## CHLRE_13g567950v5 Glucose-1-phosphate adenylyltransferase, Chlamydomonas reinhardtii

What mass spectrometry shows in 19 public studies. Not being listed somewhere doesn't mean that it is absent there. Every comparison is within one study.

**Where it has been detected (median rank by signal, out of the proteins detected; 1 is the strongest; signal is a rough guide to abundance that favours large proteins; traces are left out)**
* cultured cells — #160 of 2200 (14 studies, middle half 110 to 270)

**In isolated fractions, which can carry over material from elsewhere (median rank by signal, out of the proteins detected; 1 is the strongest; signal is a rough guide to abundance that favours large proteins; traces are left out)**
* cilia — #68 of 1100 (1 study)
* cultured cells, membranes — #240 of 1800 (1 study)
* cultured cells, thylakoids — #340 of 2200 (1 study)

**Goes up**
* CP12 deletion vs wild type, at high CO2, in Chlamydomonas reinhardtii CC-4349 cells grown photoautotrophically: 57-fold (n=6)

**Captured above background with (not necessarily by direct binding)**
* uL5c-HA pull-down vs untagged control, both at 25 °C, in anti-HA pull-downs of plastid ribosomes (uL5c-HA) from Chlamydomonas reinhardtii CC-1690 cells vs anti-HA pull-downs from Chlamydomonas reinhardtii CC-1690 cells without HA-tagged protein: 10-fold (n=3)
* uL5c-HA pull-down vs untagged control, both after 15 min at 40 °C, in anti-HA pull-downs of plastid ribosomes (uL5c-HA) from Chlamydomonas reinhardtii CC-1690 cells vs anti-HA pull-downs from Chlamydomonas reinhardtii CC-1690 cells without HA-tagged protein: 5-fold (n=3)